VC_A1067 – Aldehyde dehydrogenase, Vibrio cholerae

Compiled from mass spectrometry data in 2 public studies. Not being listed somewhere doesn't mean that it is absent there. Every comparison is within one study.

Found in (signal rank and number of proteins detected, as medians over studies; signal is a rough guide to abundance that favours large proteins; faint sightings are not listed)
cultured cells | rank 690 of 2200 (1 study)

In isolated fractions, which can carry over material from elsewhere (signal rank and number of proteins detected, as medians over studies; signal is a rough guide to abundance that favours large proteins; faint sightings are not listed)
cultured cells, membranes | rank 480 of 1700 (1 study)

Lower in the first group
rpoN knockout vs wild type, in Vibrio cholerae cells: 1.6x (n=4)
rpoN knockout vs parent strain, in Vibrio cholerae N16961 cells: 1.6x (n=4)
hapR complemented vs parent strain, in Vibrio cholerae N16961 cells: 1.3x (n=4)